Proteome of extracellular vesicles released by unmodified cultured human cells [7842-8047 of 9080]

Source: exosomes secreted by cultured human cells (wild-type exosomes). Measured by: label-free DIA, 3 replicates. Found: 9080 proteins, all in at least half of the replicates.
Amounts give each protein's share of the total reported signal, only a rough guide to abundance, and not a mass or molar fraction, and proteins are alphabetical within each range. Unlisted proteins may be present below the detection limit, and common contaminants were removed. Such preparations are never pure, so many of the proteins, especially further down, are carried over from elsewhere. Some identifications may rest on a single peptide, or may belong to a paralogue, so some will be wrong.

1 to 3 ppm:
• ACOT4 (Peroxisomal succinyl-coenzyme A thioesterase) | known location: peroxisome
• ACSL6 (Long-chain-fatty-acid--CoA ligase 6) | known location: mitochondrion and peroxisome
• ADAMTS14 (A disintegrin and metalloproteinase with thrombospondin motifs 14) | known location: secreted and extracellular space
• ADAMTSL5 (ADAMTS-like protein 5) | known location: secreted and extracellular space
• ADCY7 (Adenylate cyclase type 7) | known location: membrane
• AEBP2 (Zinc finger protein AEBP2) | known location: nucleus
• AGA (N(4)-(beta-N-acetylglucosaminyl)-L-asparaginase) | known location: lysosome
• ALG1 (Chitobiosyldiphosphodolichol beta-mannosyltransferase) | known location: endoplasmic reticulum
• AMBN (Ameloblastin) | known location: secreted and extracellular space
• ANKRD54 (Ankyrin repeat domain-containing protein 54) | known location: nucleus and cytoplasm
• APBB2 (Amyloid beta precursor protein binding family B member 2) | known location: endoplasmic reticulum and Golgi
• ARHGEF28 (Rho guanine nucleotide exchange factor 28) | known location: cytoplasm and cell membrane
• ASAH1 (Acid ceramidase) | known location: lysosome and secreted
• BACE1 (Beta-secretase 1) | known location: cell membrane and Golgi
• BACE2 (Beta-secretase 2) | known location: cell membrane and Golgi
• BAZ2A (Bromodomain adjacent to zinc finger domain protein 2A) | known location: nucleus and nucleolus
• BMP5 (Bone morphogenetic protein 5) | known location: secreted
• BRD3 (Bromodomain-containing protein 3) | known location: nucleus and chromosome
• C1orf43 (Protein C1orf43) | known location: membrane and Golgi
• CACNB3 (Voltage-dependent L-type calcium channel subunit beta-3) | known location: cytoplasm
• CALCRL (Calcitonin gene-related peptide type 1 receptor) | known location: cell membrane
• CAPN6 (Calpain-6) | known location: cytoplasm and perinuclear region
• CARS2 (Probable cysteine--tRNA ligase, mitochondrial) | known location: mitochondrion
• CASC3 (Protein CASC3) | known location: cytoplasm and perinuclear region
• CCDC102A (Coiled-coil domain-containing protein 102A)
• CCDC12 (Coiled-coil domain-containing protein 12)
• CCDC77 (Coiled-coil domain-containing protein 77)
• CCDC82 (Coiled-coil domain-containing protein 82)
• CCDC88C (Protein Daple) | known location: cytoplasm and cell junction
• CCNY (Cyclin-Y) | known location: cell membrane and nucleus
• CDK14 (Cyclin-dependent kinase 14) | known location: cell membrane and cytoplasm
• CEBPZ (CCAAT/enhancer-binding protein zeta) | known location: nucleus
• CENPK (Centromere protein K) | known location: nucleus and chromosome
• CENPS (Centromere protein S) | known location: nucleus and chromosome
• CEP295 (Centrosomal protein of 295 kDa) | known location: cytoplasm and cytoskeleton
• CHFR (E3 ubiquitin-protein ligase CHFR) | known location: nucleus and pml body
• COA7 (Cytochrome c oxidase assembly factor 7) | known location: mitochondrion
• CPPED1 (Serine/threonine-protein phosphatase CPPED1) | known location: cytoplasm
• CPS1 (Carbamoyl-phosphate synthase [ammonia], mitochondrial) | known location: mitochondrion and nucleus
• CUEDC1 (CUE domain-containing protein 1)
• DET1 (DET1 homolog) | known location: nucleus
• DGKD (Diacylglycerol kinase delta) | known location: membrane and clathrin-coated pit
• DHRS7B (Dehydrogenase/reductase SDR family member 7B) | known location: endoplasmic reticulum
• DHRSX (Polyprenol dehydrogenase) | known location: lipid droplet and secreted
• DIPK1C (Divergent protein kinase domain 1C) | known location: endoplasmic reticulum
• DOCK3 (Dedicator of cytokinesis protein 3) | known location: cytoplasm
• DTX3 (Probable E3 ubiquitin-protein ligase DTX3) | known location: cytoplasm
• DUSP19 (Dual specificity protein phosphatase 19)
• DUSP23 (Dual specificity protein phosphatase 23) | known location: cytoplasm and cytosol
• E4F1 (Transcription factor E4F1) | known location: nucleus and nucleoplasm
• EBF1 (Transcription factor COE1) | known location: nucleus
• EDARADD (Ectodysplasin-A receptor-associated adapter protein) | known location: cytoplasm
• EFCAB7 (EF-hand calcium-binding domain-containing protein 7) | known location: cell projection and cilium membrane
• EFHC1 (EF-hand domain-containing protein 1) | known location: cytoplasm and cytoskeleton
• EFHD2 (EF-hand domain-containing protein D2) | known location: membrane raft
• ENDOV (Endonuclease V) | known location: cytoplasm and nucleus
• ENKD1 (Enkurin domain-containing protein 1) | known location: cytoplasm and cytoskeleton
• EPDR1 (Mammalian ependymin-related protein 1) | known location: lysosome and secreted
• FADS1 (Acyl-CoA (8-3)-desaturase) | known location: endoplasmic reticulum and mitochondrion
• FAM133B/FAM133A (Protein FAM133B)
• FBXL2 (F-box/LRR-repeat protein 2) | known location: membrane
• FBXL6 (F-box/LRR-repeat protein 6)
• FGF2 (Fibroblast growth factor 2) | known location: secreted and nucleus
• FHL3 (Four and a half LIM domains protein 3) | known location: nucleus and cytoplasm
• FLRT1 (Leucine-rich repeat transmembrane protein FLRT1) | known location: cell membrane and endoplasmic reticulum
• FMNL1 (Formin-like protein 1) | known location: cytoplasm and cell membrane
• FRY (Protein furry homolog) | known location: cytoplasm and cytoskeleton
• GABPB2 (GA-binding protein subunit beta-2) | known location: nucleus
• GDAP1 (Ganglioside-induced differentiation-associated protein 1) | known location: mitochondrion and cytoplasm
• GLYR1 (Cytokine-like nuclear factor N-PAC) | known location: nucleus and chromosome
• GPAT3 (Glycerol-3-phosphate acyltransferase 3) | known location: endoplasmic reticulum
• GPAT4 (Glycerol-3-phosphate acyltransferase 4) | known location: endoplasmic reticulum
• GPATCH4 (G patch domain-containing protein 4)
• GTF2A2 (Transcription initiation factor IIA subunit 2) | known location: nucleus
• H6PD (GDH/6PGL endoplasmic bifunctional protein) | known location: endoplasmic reticulum
• HCCS (Holocytochrome c-type synthase) | known location: mitochondrion and membrane
• HEY1 (Hairy/enhancer-of-split related with YRPW motif protein 1) | known location: nucleus
• HSF2 (Heat shock factor protein 2) | known location: cytoplasm and nucleus
• HYI (Putative hydroxypyruvate isomerase)
• IDH3B (Isocitrate dehydrogenase [NAD] subunit beta, mitochondrial) | known location: mitochondrion
• IDS (Iduronate 2-sulfatase) | known location: lysosome
• IFTAP (Intraflagellar transport-associated protein)
• INTS6L (Integrator complex subunit 6-like)
• IPMK (Inositol polyphosphate multikinase) | known location: nucleus
• ITFG2 (KICSTOR complex protein ITFG2) | known location: lysosome
• KATNIP (Katanin-interacting protein) | known location: cytoplasm and cytoskeleton
• KCNQ5 (Potassium voltage-gated channel subfamily KQT member 5) | known location: cell membrane
• KCTD21 (BTB/POZ domain-containing protein KCTD21)
• KRBOX4 (KRAB domain-containing protein 4)
• LARS2 (Leucine--tRNA ligase, mitochondrial) | known location: mitochondrion
• LEFTY1 (Left-right determination factor 1) | known location: secreted
• LRIF1 (Ligand-dependent nuclear receptor-interacting factor 1) | known location: chromosome and nucleus
• LRRCC1 (Leucine-rich repeat and coiled-coil domain-containing protein 1) | known location: cytoplasm and cytoskeleton
• LUZP1 (Leucine zipper protein 1) | known location: cytoplasm and cytoskeleton
• LYPD1 (Ly6/PLAUR domain-containing protein 1) | known location: cell membrane
• LYRM4 (LYR motif-containing protein 4) | known location: mitochondrion and nucleus
• LZIC (Protein LZIC)
• LZTS3 (Leucine zipper putative tumor suppressor 3) | known location: synapse and postsynaptic density
• MAGEL2 (MAGE-like protein 2) | known location: early endosome and cytoplasm
• MAP3K10 (Mitogen-activated protein kinase kinase kinase 10)
• MAP3K11 (Mitogen-activated protein kinase kinase kinase 11) | known location: cytoplasm and cytoskeleton
• MAPK11 (Mitogen-activated protein kinase 11) | known location: cytoplasm and nucleus
• MAPK8IP1 (C-Jun-amino-terminal kinase-interacting protein 1) | known location: cytoplasm and perinuclear region
• MB21D2 (Nucleotidyltransferase MB21D2)
• MORF4L2 (Mortality factor 4-like protein 2) | known location: nucleus
• MPZL3 (Myelin protein zero-like protein 3) | known location: membrane
• MRPL34 (Large ribosomal subunit protein bL34m) | known location: mitochondrion
• MRPL49 (Large ribosomal subunit protein mL49) | known location: mitochondrion
• MYLK (Myosin light chain kinase, smooth muscle) | known location: cytoplasm and cell projection
• NADK (NAD kinase)
• NARS2 (Asparaginyl-tRNA synthetase) | known location: mitochondrion
• NGFR (Tumor necrosis factor receptor superfamily member 16) | known location: cell membrane and cytoplasm
• NIPAL1 (Magnesium transporter NIPA3) | known location: Golgi
• NIPAL3 (NIPA-like protein 3) | known location: membrane
• NOC3L (Nucleolar complex protein 3 homolog) | known location: nucleus and nucleolus
• ODR4 (Protein odr-4 homolog) | known location: membrane
• OLFM2 (Noelin-2) | known location: secreted and synapse
• PABPC4L (Polyadenylate-binding protein 4-like)
• PAMR1 (Inactive serine protease PAMR1) | known location: secreted
• PARS2 (Probable proline--tRNA ligase, mitochondrial) | known location: mitochondrion
• PCNX1 (Pecanex-like protein 1) | known location: membrane
• PHF14 (PHD finger protein 14) | known location: nucleus and chromosome
• PIGBOS1 (Protein PIGBOS1) | known location: mitochondrion
• PIP4K2B (Phosphatidylinositol 5-phosphate 4-kinase type-2 beta) | known location: endoplasmic reticulum and cell membrane
• PKD1 (Polycystin-1) | known location: cell membrane and cell projection
• PLK4 (Serine/threonine-protein kinase PLK4) | known location: cytoplasm and cytoskeleton
• POC1A (POC1 centriolar protein homolog A) | known location: cytoplasm and cytoskeleton
• PREX1 (Phosphatidylinositol 3,4,5-trisphosphate-dependent Rac exchanger 1 protein) | known location: cytoplasm and cytosol
• PRKG2 (cGMP-dependent protein kinase 2) | known location: apical cell membrane
• PRMT2 (Protein arginine N-methyltransferase 2) | known location: cytoplasm and nucleus
• PRORP (Mitochondrial ribonuclease P catalytic subunit) | known location: mitochondrion
• PTCH1 (Protein patched homolog 1) | known location: cell membrane
• PTPN14 (Tyrosine-protein phosphatase non-receptor type 14) | known location: cytoplasm and cytoskeleton
• PTRH1 (Peptidyl-tRNA hydrolase)
• RAB29 (Ras-related protein Rab-7L1) | known location: cell membrane and cytoplasm
• RCOR2 (REST corepressor 2) | known location: nucleus
• REPS2 (RalBP1-associated Eps domain-containing protein 2) | known location: cytoplasm
• RILPL2 (RILP-like protein 2) | known location: cytoplasm and cytosol
• RIN3 (Ras and Rab interactor 3) | known location: cytoplasm and cytoplasmic vesicle
• RNF11 (RING finger protein 11) | known location: early endosome and recycling endosome
• RPS19BP1 (Active regulator of SIRT1) | known location: nucleus and nucleolus
• SEMA4D (Semaphorin-4D) | known location: cell membrane
• SENP5 (Sentrin-specific protease 5) | known location: nucleus and nucleolus
• SENP6 (Sentrin-specific protease 6) | known location: nucleus
• SIAH1 (E3 ubiquitin-protein ligase SIAH1) | known location: cytoplasm and nucleus
• SIMC1 (SUMO-interacting motif-containing protein 1) | known location: nucleus and pml body
• SIPA1L1 (Signal-induced proliferation-associated 1-like protein 1) | known location: cytoplasm and cytoskeleton
• SLC12A6 (Solute carrier family 12 member 6) | known location: cell membrane and basolateral cell membrane
• SLC25A1 (Tricarboxylate transport protein, mitochondrial) | known location: mitochondrion
• SLC25A6 (ADP/ATP translocase 3) | known location: mitochondrion and membrane
• SLC26A11 (Sodium-independent sulfate anion transporter) | known location: cell membrane and lysosome
• SNX15 (Sorting nexin-15) | known location: cytoplasm and membrane
• SOWAHD (Ankyrin repeat domain-containing protein SOWAHD)
• SP1 (Transcription factor Sp1) | known location: nucleus and cytoplasm
• SPATA33 (Spermatogenesis-associated protein 33) | known location: cytoplasm and cytosol
• SPATS2 (Spermatogenesis-associated serine-rich protein 2) | known location: cytoplasm
• SPRYD4 (SPRY domain-containing protein 4)
• SRRM1 (Serine/arginine repetitive matrix protein 1) | known location: nucleus
• SSBP4 (Single-stranded DNA-binding protein 4) | known location: nucleus
• ST6GAL1 (Beta-galactoside alpha-2,6-sialyltransferase 1) | known location: Golgi and secreted
• STAMBPL1 (AMSH-like protease)
• STARD5 (StAR-related lipid transfer protein 5)
• STRADB (STE20-related kinase adapter protein beta) | known location: nucleus and cytoplasm
• SYN2 (Synapsin-2) | known location: synapse
• SYT3 (Synaptotagmin-3) | known location: cell membrane and cytoplasmic vesicle
• TAC1 (Protachykinin-1) | known location: secreted
• TAF1 (Transcription initiation factor TFIID subunit 1) | known location: nucleus
• TAPBP (Tapasin) | known location: endoplasmic reticulum
• TBCCD1 (TBCC domain-containing protein 1) | known location: cytoplasm and cytoskeleton
• TCF12 (Transcription factor 12) | known location: nucleus
• TCP11L2 (T-complex protein 11-like protein 2) | known location: cytoplasm and cytoskeleton
• TEAD1 (Transcriptional enhancer factor TEF-1) | known location: nucleus
• TMEM14A (Transmembrane protein 14A) | known location: mitochondrion and endoplasmic reticulum
• TMEM163 (Transmembrane protein 163) | known location: cytoplasmic vesicle and secretory vesicle
• TMEM266 (Transmembrane protein 266) | known location: cell membrane and cell projection
• TMEM98 (Transmembrane protein 98) | known location: cell membrane and secreted
• TMEM9B (Transmembrane protein 9B) | known location: lysosome and early endosome membrane
• TNMD (Tenomodulin) | known location: membrane and nucleus
• TPRN (Taperin) | known location: cell projection and stereocilium
• TRIM44 (Tripartite motif-containing protein 44)
• TSC22D1 (TSC22 domain family protein 1) | known location: cytoplasm and nucleus
• TSPAN18 (Tetraspanin-18) | known location: membrane
• TTC3 (E3 ubiquitin-protein ligase TTC3) | known location: nucleus and cytoplasm
• UBE2Q2 (Ubiquitin-conjugating enzyme E2 Q2) | known location: cytoplasm
• UBXN2B (UBX domain-containing protein 2B) | known location: nucleus and cytoplasm
• USP12 (Ubiquitin carboxyl-terminal hydrolase 12) | known location: nucleus and cytoplasm
• USP43 (Ubiquitin carboxyl-terminal hydrolase 43)
• UTS2R (Urotensin-2 receptor) | known location: cell membrane
• VGF (Neurosecretory protein VGF) | known location: secreted and cytoplasmic vesicle
• WASH6P (WAS protein family homolog 6) | known location: early endosome membrane and recycling endosome membrane
• WDR76 (WD repeat-containing protein 76)
• WNT9B (Protein Wnt-9b) | known location: secreted and extracellular space
• WWC2 (Protein WWC2) | known location: cytoplasm and cytosol
• YJU2B (Probable splicing factor YJU2B) | known location: nucleus
• ZC3H3 (Zinc finger CCCH domain-containing protein 3) | known location: nucleus
• ZFHX2 (Zinc finger homeobox protein 2) | known location: nucleus
• ZFHX3 (Zinc finger homeobox protein 3) | known location: nucleus and cytoplasm
• ZFP30 (Zinc finger protein 30 homolog) | known location: nucleus
• ZNF10 (Zinc finger protein 10) | known location: nucleus
• ZNF107 (Zinc finger protein 107) | known location: nucleus
• ZNF131 (Zinc finger protein 131) | known location: nucleus
• ZNF264 (Zinc finger protein 264) | known location: nucleus
• ZNF443 (Zinc finger protein 443) | known location: nucleus
• ZNF446 (Zinc finger protein 446) | known location: nucleus
• ZNF589 (Zinc finger protein 589) | known location: nucleus
• ZNF780A (Zinc finger protein 780A) | known location: nucleus